Phosphorylation sites in BRAF inhibitor-resistant versus sensitive human A375 melanoma cells

A375 is a human metastatic melanoma cell line carrying the BRAF V600E mutation, which keeps MAPK signalling constantly active and makes the cells sensitive to BRAF inhibitors such as vemurafenib. A resistant derivative was generated by long-term exposure to PLX4720, a close vemurafenib analogue, and compared with the drug-sensitive parental cells. Phosphopeptides were enriched from whole-cell digests of both lines and quantified without labels.

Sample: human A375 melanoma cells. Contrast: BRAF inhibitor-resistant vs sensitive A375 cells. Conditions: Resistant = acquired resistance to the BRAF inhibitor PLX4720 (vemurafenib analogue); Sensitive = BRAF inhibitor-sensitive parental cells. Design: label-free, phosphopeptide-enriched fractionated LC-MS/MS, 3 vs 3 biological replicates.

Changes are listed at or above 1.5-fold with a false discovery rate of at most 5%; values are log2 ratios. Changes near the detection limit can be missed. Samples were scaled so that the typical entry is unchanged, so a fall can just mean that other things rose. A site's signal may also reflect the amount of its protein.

Of 9888 phosphorylation sites compared, 3 were higher and 12 lower in “Resistant” than in “Sensitive”.

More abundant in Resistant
Gene name	Residue	Accession	Protein	Log2 fold change
HUWE1	T2889	Q7Z6Z7	E3 ubiquitin-protein ligase HUWE1	+2.8
ADD2	S596	P35612	Beta-adducin	+2.6
ADD2	S600	P35612	Beta-adducin	+2.6

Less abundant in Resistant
Symbol	Residue	Protein id	Protein	Log2 fold change
NES	S1577	ENSP00000357206_p.V130A	Nestin	-6.0
SH3KBP1	S230	Q96B97	SH3 domain-containing kinase-binding protein 1	-6.0
NES	S680	ENSP00000357206_p.V130A	Nestin	-5.1
NES	S471	ENSP00000357206_p.V130A	Nestin	-4.9
NES	S548	ENSP00000357206_p.V130A	Nestin	-4.6
NES	S768	ENSP00000357206_p.V130A	Nestin	-4.1
NES	S459	ENSP00000357206_p.V130A	Nestin	-3.7
PLEKHO2	T364	Q8TD55	Pleckstrin homology domain-containing family O member 2	-3.7
INPP5F	S830	Q9Y2H2	Phosphatidylinositide phosphatase SAC2	-3.3
KRT18	S399	P05783	Keratin, type I cytoskeletal 18	-3.1
FARP1	S889	Q9Y4F1	FERM, ARHGEF and pleckstrin domain-containing protein 1	-2.9
INPP5F	S942	Q9Y2H2	Phosphatidylinositide phosphatase SAC2	-2.6

Six of the strongest changes are separate serine sites on nestin, an intermediate filament protein, all lower in resistant cells. The resistant cells are a line selected over a long period, so some differences may come from drift during selection rather than from the resistance mechanism itself.